Title: Gallus gallus A0A3Q2U9M3 (Ig-like domain-containing protein)

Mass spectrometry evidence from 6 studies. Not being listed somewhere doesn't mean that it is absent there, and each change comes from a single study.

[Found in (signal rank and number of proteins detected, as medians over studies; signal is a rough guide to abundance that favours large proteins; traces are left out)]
* egg yolk	rank 29 of 58 (1 study)
* blood plasma	rank 64 of 160 (1 study)
* breast muscle	rank 600 of 1300 (1 study)
* midbrain	rank 2000 of 5800 (1 study)
* bursa of Fabricius (Gallus gallus with Reticuloendotheliosis virus)	rank 3800 of 5600 (1 study)

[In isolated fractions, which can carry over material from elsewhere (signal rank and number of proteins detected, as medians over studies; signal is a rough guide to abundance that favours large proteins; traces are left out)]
* egg yolk, extracellular vesicles	rank 32 of 490 (1 study)